# Male Drosophila melanogaster gut proteome 6 h after oral Pseudomonas entomophila infection versus sucrose-fed controls (rows 1–174 of 1047)

Adult male fruit flies were fed either the Gram-negative entomopathogen Pseudomonas entomophila or sucrose alone, and whole guts were dissected 6 hours later, with 30 guts pooled per sample. Ingesting this bacterium produces reactive oxygen species in the gut, damages the epithelium and can block translation in host cells.

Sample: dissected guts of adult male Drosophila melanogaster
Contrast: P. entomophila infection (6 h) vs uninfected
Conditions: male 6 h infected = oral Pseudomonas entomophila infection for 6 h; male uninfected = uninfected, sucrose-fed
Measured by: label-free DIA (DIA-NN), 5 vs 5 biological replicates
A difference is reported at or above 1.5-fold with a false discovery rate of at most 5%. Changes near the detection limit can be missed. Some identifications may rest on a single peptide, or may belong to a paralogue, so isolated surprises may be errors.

Of 4852 proteins compared, 607 were higher and 440 lower in “male 6 h infected” than in “male uninfected”.

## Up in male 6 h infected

| gene | accession | description | organism | fold change | same direction in |
| --- | --- | --- | --- | --- | --- |
| rplJ | Q1IFX5 | Large ribosomal subunit protein uL10 | Pseudomonas entomophila | 13x | 5/5 |
| rpsQ | Q1IFV7 | Small ribosomal subunit protein uS17 | Pseudomonas entomophila | 9.2x | 5/5 |
| rplE | Q1IFV4 | Large ribosomal subunit protein uL5 | Pseudomonas entomophila | 7.3x | 5/5 |
| Dmel\CG12896 | A1Z893 | 1-Cys peroxiredoxin | Drosophila melanogaster | 6x | 5/5 |
| Dmel\CG17834 | Q9VLJ4 | FI04485p | Drosophila melanogaster | 4.6x | 4/4 |
| pnp | Q1IF39 | Polyribonucleotide nucleotidyltransferase | Pseudomonas entomophila | 4.4x | 5/5 |
| Prx2540-2 | Q7JX87 | Peroxiredoxin 2540-2 | Drosophila melanogaster | 4.1x | 5/5 |
| Act5C | P10987 | Actin-5C | Drosophila melanogaster | 4x | 5/5 |
| Dmel\CG11891 | A0A1Z1CH25 | AT27361p | Drosophila melanogaster | 3.8x | 5/5 |
| AANATL5 | A1ZBI6 | Arylalkylamine N-acetyltransferase-like 5 | Drosophila melanogaster | 3.8x | 5/5 |
| Dmel\CG2065 | A1Z729 | NADP-retinol dehydrogenase | Drosophila melanogaster | 3.7x | 5/5 |
| Dmel\CG1246 | Q9VZZ0 | RE02644p | Drosophila melanogaster | 3.5x | 5/5 |
| Pdp | Q9W3Q1 | GM14286p | Drosophila melanogaster | 3.3x | 5/5 |
| mRpS34 | Q9VV39 | Mitochondrial ribosomal protein S34 | Drosophila melanogaster | 3.3x | 5/5 |
| Chchd2 | Q9VX77 | Coiled-coil-helix-coiled-coil-helix domain containing 2, isoform A | Drosophila melanogaster | 3.3x | 5/5 |
| vas/bel | P09052 | ATP-dependent RNA helicase vasa | Drosophila melanogaster | 3x | 5/5 |
| mRpS2 | Q8MSS7 | Mitochondrial ribosomal protein S2 | Drosophila melanogaster | 3x | 5/5 |
| betaTub97EF | Q8MST5 | Tubulin beta chain | Drosophila melanogaster | 3x | 5/5 |
| tuf1 | Q1IFW8 | Elongation factor Tu | Pseudomonas entomophila | 3x | 5/5 |
| PRAS40 | Q7JXA2 | LOBE | Drosophila melanogaster | 3x | 5/5 |
| CG30010 | Q8MKL1 | UPF0598 protein CG30010 | Drosophila melanogaster | 2.9x | 5/5 |
| Dmel\CG6067 | Q9W452 | Peptidase S1 domain-containing protein | Drosophila melanogaster | 2.9x | 5/5 |
| fon | Q9VIX7 | Fondue, isoform B | Drosophila melanogaster | 2.9x | 5/5 |
| Dmel\CG4390 | Q7KSB5 | S-formylglutathione hydrolase | Drosophila melanogaster | 2.9x | 5/5 |
| betaTub56D | Q24560 | Tubulin beta-1 chain | Drosophila melanogaster | 2.8x | 5/5 |
| eIF3f1 | Q9VN50 | Eukaryotic translation initiation factor 3 subunit F-1 | Drosophila melanogaster | 2.8x | 5/5 |
| Dbct | Q9VXY3 | Dihydrolipoamide acetyltransferase component of pyruvate dehydrogenase complex | Drosophila melanogaster | 2.8x | 5/5 |
| UQCR-C1 | Q9VFF0 | Mitochondrial-processing peptidase subunit beta | Drosophila melanogaster | 2.8x | 5/5 |
| PF1 | Q9W410 | PHD finger protein 12 | Drosophila melanogaster | 2.8x | 5/5 |
| Dmel\CG14544 | Q9VBH7 | tRNA (adenine(58)-N(1))-methyltransferase catalytic subunit TRMT61A | Drosophila melanogaster | 2.7x | 5/5 |
| CG15675 | Q8T3P2 | GM01014p | Drosophila melanogaster | 2.7x | 5/5 |
| CG13657 | Q9VBT4 | IP12282p | Drosophila melanogaster | 2.7x | 5/5 |
| secA | Q1I5C6 | Protein translocase subunit SecA | Pseudomonas entomophila | 2.6x | 5/5 |
| Taf2 | Q24325 | Transcription initiation factor TFIID subunit 2 | Drosophila melanogaster | 2.6x | 5/5 |
| Dmel\CG8728 | Q7K3W2 | Mitochondrial-processing peptidase subunit alpha | Drosophila melanogaster | 2.6x | 5/5 |
| Dmel\CG3746 | Q9W225 | GEO07911p1 | Drosophila melanogaster | 2.6x | 5/5 |
| Aprt | P12426 | Adenine phosphoribosyltransferase | Drosophila melanogaster | 2.6x | 5/5 |
| mod(mdg4) | Q86B87 | Modifier of mdg4 | Drosophila melanogaster | 2.6x | 5/5 |
| CG17896 | Q7KW39 | Probable methylmalonate-semialdehyde/malonate-semialdehyde dehydrogenase [acylating], mitochondrial | Drosophila melanogaster | 2.6x | 5/5 |
| mRpL50 | Q9V3E3 | 39S ribosomal protein L50, mitochondrial | Drosophila melanogaster | 2.5x | 5/5 |
| Dmel\CG42354 | M9PHV4 | Uncharacterized protein, isoform F | Drosophila melanogaster | 2.5x | 5/5 |
| Dmel\CG31087 | Q9VBS6 | Uncharacterized protein, isoform A | Drosophila melanogaster | 2.5x | 5/5 |
| Dmel\CG7632 | Q9VP50 | SD17025p | Drosophila melanogaster | 2.5x | 5/5 |
| cact | Q03017 | NF-kappa-B inhibitor cactus | Drosophila melanogaster | 2.5x | 5/5 |
| Men | Q9VG31 | Malic enzyme | Drosophila melanogaster | 2.5x | 5/5 |
| lysS | Q1IDW1 | Lysine--tRNA ligase | Pseudomonas entomophila | 2.5x | 5/5 |
| CSN5 | Q9XZ58 | COP9 signalosome complex subunit 5 | Drosophila melanogaster | 2.5x | 5/5 |

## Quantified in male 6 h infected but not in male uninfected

| gene name | accession | protein | matched species | replicates detected |
| --- | --- | --- | --- | --- |
| rplR | Q1IFV0 | Large ribosomal subunit protein uL18 | Pseudomonas entomophila | 5/5 |
| rplP | Q1IFV9 | Large ribosomal subunit protein uL16 | Pseudomonas entomophila | 5/5 |
| Dmel\CG3868 | Q9VUE4 | Uncharacterized protein | Drosophila melanogaster | 5/5 |
| rplB | Q1IFW3 | Large ribosomal subunit protein uL2 | Pseudomonas entomophila | 5/5 |
| rpsU | Q1IG32 | Small ribosomal subunit protein bS21 | Pseudomonas entomophila | 5/5 |
| rplV | Q1IFW1 | Large ribosomal subunit protein uL22 | Pseudomonas entomophila | 5/5 |
| rpsM | Q1IFU4 | Small ribosomal subunit protein uS13 | Pseudomonas entomophila | 5/5 |
| rplN | Q1IFV6 | Large ribosomal subunit protein uL14 | Pseudomonas entomophila | 5/5 |
| guaA | Q1I5K9 | GMP synthase [glutamine-hydrolyzing] | Pseudomonas entomophila | 5/5 |
| ndk | Q1IEI5 | Nucleoside diphosphate kinase | Pseudomonas entomophila | 5/5 |
| rplW | Q1IFW4 | Large ribosomal subunit protein uL23 | Pseudomonas entomophila | 5/5 |
| efp | Q1ID35 | Elongation factor P | Pseudomonas entomophila | 5/5 |
| rplT | Q1IC12 | Large ribosomal subunit protein bL20 | Pseudomonas entomophila | 5/5 |
| ilvC | Q1I4R5 | Ketol-acid reductoisomerase (NADP(+)) | Pseudomonas entomophila | 5/5 |
| rplQ | Q1IFU0 | Large ribosomal subunit protein bL17 | Pseudomonas entomophila | 5/5 |
| rpsP | Q1I5Y8 | Small ribosomal subunit protein bS16 | Pseudomonas entomophila | 5/5 |
| rpsR | Q1I462 | Small ribosomal subunit protein bS18 | Pseudomonas entomophila | 5/5 |
| rplS | Q1I5Z1 | Large ribosomal subunit protein bL19 | Pseudomonas entomophila | 5/5 |
| rpsO | Q1IF40 | Small ribosomal subunit protein uS15 | Pseudomonas entomophila | 5/5 |
| rpmI | Q1IC13 | Large ribosomal subunit protein bL35 | Pseudomonas entomophila | 5/5 |
| atpA | Q1I2I5 | ATP synthase subunit alpha | Pseudomonas entomophila | 5/5 |
| infB | Q1IF43 | Translation initiation factor IF-2 | Pseudomonas entomophila | 5/5 |
| Rich | Q9V3C5 | Guanine nucleotide exchange factor subunit Rich | Drosophila melanogaster | 4/5 |
| PSEEN4469 | Q1I5D3 | Nucleotide-binding protein PSEEN4469 | Pseudomonas entomophila | 5/5 |
| PSEEN3893 | Q1I6Y2 | Putative pterin-4-alpha-carbinolamine dehydratase | Pseudomonas entomophila | 5/5 |
| tal | Q1I7G7 | Transaldolase | Pseudomonas entomophila | 5/5 |
| rplK | Q1IFX7 | Large ribosomal subunit protein uL11 | Pseudomonas entomophila | 5/5 |
| rplM | Q1I596 | Large ribosomal subunit protein uL13 | Pseudomonas entomophila | 5/5 |
| fabA | Q1I7M6 | 3-hydroxydecanoyl-[acyl-carrier-protein] dehydratase | Pseudomonas entomophila | 5/5 |
| rpsT | Q1I4S2 | Small ribosomal subunit protein bS20 | Pseudomonas entomophila | 5/5 |
| hutU | Q1I3Q8 | Urocanate hydratase | Pseudomonas entomophila | 5/5 |
| tig | Q1ICA9 | Trigger factor | Pseudomonas entomophila | 5/5 |
| ahcY | Q1I3W5 | Adenosylhomocysteinase | Pseudomonas entomophila | 5/5 |
| rpoA | Q1IFU1 | DNA-directed RNA polymerase subunit alpha | Pseudomonas entomophila | 5/5 |
| rpmA | Q1IF14 | Large ribosomal subunit protein bL27 | Pseudomonas entomophila | 5/5 |
| rplD | Q1IFW5 | Large ribosomal subunit protein uL4 | Pseudomonas entomophila | 5/5 |
| rpoC | Q1IFX2 | DNA-directed RNA polymerase subunit beta' | Pseudomonas entomophila | 5/5 |
| rpsJ | Q1IFW7 | Small ribosomal subunit protein uS10 | Pseudomonas entomophila | 5/5 |
| purA | Q1I454 | Adenylosuccinate synthetase | Pseudomonas entomophila | 5/5 |
| tolB | Q1I6F4 | Tol-Pal system protein TolB | Pseudomonas entomophila | 5/5 |
| adk | Q1IDV1 | Adenylate kinase | Pseudomonas entomophila | 5/5 |
| eno | Q1I646 | Enolase | Pseudomonas entomophila | 5/5 |
| der | Q1IEH7 | GTPase Der | Pseudomonas entomophila | 5/5 |
| Catsup | Q9V3A4 | Protein catecholamines up | Drosophila melanogaster | 5/5 |
| rplX | Q1IFV5 | Large ribosomal subunit protein uL24 | Pseudomonas entomophila | 5/5 |
| ribH | Q1IFM0 | 6,7-dimethyl-8-ribityllumazine synthase | Pseudomonas entomophila | 5/5 |
| dapB | Q1IF57 | 4-hydroxy-tetrahydrodipicolinate reductase | Pseudomonas entomophila | 5/5 |
| aspS | Q1I6E5 | Aspartate--tRNA(Asp/Asn) ligase | Pseudomonas entomophila | 5/5 |

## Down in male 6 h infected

| symbol | accession | protein name | fold change | same direction in |
| --- | --- | --- | --- | --- |
| Jon25Biii | Q9VMX9 | Jonah 25Biii | 31x | 4/4 |
| anon-WO0140519.73 | Q9V3P4 | CG7953 protein | 20x | 5/5 |
| gce | Q9VXW7 | Germ cell-expressed bHLH-PAS, isoform C | 19x | 2/2 |
| Lipt1 | Q8SX78 | LD05679p | 9.6x | 3/3 |
| yip7 | Q9VRS4 | Machete | 9.5x | 5/5 |
| BP1077 | Q6IH48 | HDC03337 | 8.9x | 5/5 |
| Dmel\CG3739 | Q9VDX5 | Serine protease K12H4.7 | 8.7x | 5/5 |
| anon-WO0140519.232 | Q9VRS3 | Uncharacterized protein, isoform A | 8.6x | 5/5 |
| Dmel\CG7542 | Q8T4A8 | AT07769p | 7.2x | 3/3 |
| lambdaTry | Q7JPN9 | LambdaTry | 6.6x | 5/5 |
| Dmel\CG43788 | A0A0B4KEX7 | Uncharacterized protein | 6.5x | 5/5 |
| Dmel\CG10472 | Q9VRT2 | RE65433p | 6.4x | 5/5 |
| Dmel\CG17575 | A0A0B4JCT2 | Uncharacterized protein, isoform B | 6.2x | 2/2 |
| Bace | Q9VLK3 | Beta-site APP-cleaving enzyme, isoform A | 5.9x | 2/2 |
| Jon65Aiv | Q9VRS6 | Jonah 65Aiv | 5.9x | 5/5 |
| alphaTry | P04814 | Trypsin alpha | 5.8x | 5/5 |
| lectin-30A | Q6GV06 | IP20609p | 5.7x | 4/4 |
| thetaTry | P42278 | Trypsin theta | 5.5x | 3/3 |
| lectin-46Ca | A1Z7Z6 | Lectin-46Ca | 5.5x | 4/4 |
| Jon65Aiii | Q9VRS3 | Uncharacterized protein, isoform A | 5.4x | 5/5 |
| Dmel\CG34316 | A1A6X9 | IP17226p | 5.2x | 2/2 |
| betaTry | P35004 | Trypsin beta | 5.1x | 5/5 |
| CG17633 | Q9VL86 | Zinc carboxypeptidase A 1 | 5.1x | 5/5 |
| zetaTry | P42280 | Trypsin zeta | 5x | 5/5 |
| Dmel\CG10116 | Q9VU78 | Lipase domain-containing protein | 4.6x | 5/5 |
| SP | P05623 | Accessory gland-specific peptide 70A | 4.6x | 4/4 |
| anon-WO0140519.63 | Q7JYV3 | RH58587p | 4.5x | 5/5 |
| Fer1HCH | A0A0B4KI27 | Ferritin | 4.4x | 5/5 |
| Dmel\CG5107 | Q9VBQ4 | GH01257p | 4.4x | 5/5 |
| BG:DS07851.4 | Q9V3T7 | DUF3472 domain-containing protein | 4.4x | 5/5 |
| Jon99Cii/Jon99Ciii | C0HKF7 | Serine protease 1 | 4.1x | 5/5 |
| Sfp33A3 | E1JHG2 | GEO13384p1 | 4.1x | 4/4 |
| lectin-46Cb | Q7JY62 | AT03573p | 4x | 4/4 |
| Cht9 | Q9W2M5 | Chitinase 9 | 4x | 4/4 |
| epsilonTry | P35005 | Trypsin epsilon | 4x | 5/5 |
| Dmel\CG8562 | Q9VS66 | FI02848p | 4x | 5/5 |
| Jon44E | Q7JX43 | Jonah 44E, isoform A | 3.9x | 5/5 |
| Dmel\CG15255 | Q9V445 | Metalloendopeptidase | 3.9x | 5/5 |
| Dmel\CG42564 | Q9VI17 | SCP domain-containing protein | 3.9x | 3/3 |
| Acp | Q9VKS9 | GH10507p | 3.9x | 5/5 |
| Dmel\CG13315 | Q9VSU3 | GEO09635p1 | 3.9x | 5/5 |
| Mal-A4 | A1Z7E8 | Alpha-glucosidase | 3.8x | 5/5 |
| Mal-A3 | P07192 | Maltase A3 | 3.8x | 5/5 |
| Pfdn4 | Q9VRL3 | Probable prefoldin subunit 4 | 3.7x | 3/3 |
| Dmel\CG6295 | Q9VB93 | RE23868p | 3.6x | 4/4 |
| Alp6 | Q7K3X8 | Alkaline phosphatase | 3.5x | 5/5 |
| Spn38F | Q9VII7 | Serpin 38F, isoform A | 3.5x | 5/5 |
| Spn28F | Q9VLQ7 | Serpin 28F | 3.4x | 5/5 |

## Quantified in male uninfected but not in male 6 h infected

| gene name | accession | protein name | replicates detected |
| --- | --- | --- | --- |
| Obp56f | Q7KE32 | IP02289p | 5/5 |
| PGRP-SC2 | Q9V4X2 | Peptidoglycan-recognition protein SC2 | 5/5 |
| BcDNA:LP05863 | Q9W377 | LP05863p | 5/5 |
| Dmel\CG17493 | M9PGG8 | Uncharacterized protein, isoform B | 4/5 |
| Qsox3 | Q9VD62 | Sulfhydryl oxidase | 4/5 |
| Obp56e | Q7K088 | GEO08224p1 | 4/5 |
| Dmel\CG30047 | Q058X1 | FXNA-like protease | 5/5 |
| Ser8 | Q4V3S6 | trypsin | 5/5 |
| fok | Q8MYU0 | Fledgling of Klp38B, isoform A | 5/5 |
| Jon65Aii | Q9VRS8 | Jonah 65Aii | 4/5 |
| LP05416 | Q9V3U5 | CG7916 protein | 5/5 |
| DMG8-chr3R.40.015-MIP08885 | A0A6F7TBF5 | Uncharacterized protein, isoform D | 4/5 |
| SP103 | Q9VPN8 | Peptidase S1 domain-containing protein | 5/5 |
| Dmel\CG11112 | A8DY52 | Uncharacterized protein | 4/5 |
| antr | A0A0B4K7N3 | Antares, isoform B | 4/5 |
| Sfp24C1 | E1JHS6 | Seminal fluid protein 24C1 | 4/5 |
| MIP08535 | Q2PDZ4 | SCP domain-containing protein | 4/5 |
| Dmel\CG7781 | Q9VLP2 | Protein quiver | 5/5 |
| Dmel\CG33012 | A1Z8X9 | Peptidase_M28 domain-containing protein | 4/5 |
| Dmel\CG34033 | Q6IGS3 | HDC05479 | 4/5 |
| BcDNA:AT19802 | Q8INU9 | Uncharacterized protein | 4/5 |
| SLC5A11 | Q9VLR8 | GH19970p | 4/5 |
| bond | Q9VCY7 | Elongation of very long chain fatty acids protein | 4/5 |
| REPTOR-BP | Q9VL14 | REPTOR-binding partner | 4/5 |
| Dmel\CG31515 | Q9VCM5 | BPTI/Kunitz inhibitor domain-containing protein | 4/5 |
| MtnD | Q8I9B4 | Metallothionein-4 | 5/5 |
| Zif | Q9VI24 | LD25151p | 4/5 |
| CT35580 | Q9VK28 | LD10349p | 4/5 |
| Cul6 | Q9VU33 | Cullin 6 | 4/5 |
| mthl10 | Q9W0R5 | Probable G-protein coupled receptor Mth-like 10 | 5/5 |
| RN-tre | A1Z9K4 | Related to the N terminus of tre oncogene, isoform A | 4/5 |

The bacterial ribosomal proteins, elongation factor P and the RNA chaperone Hfq that appear only in infected guts come from the ingested P. entomophila, not from the fly. On the host side, peroxiredoxins (CG12896, Prx2540-2) and beta-tubulins rise, while trypsins, Jonah serine proteases and other digestive enzymes fall.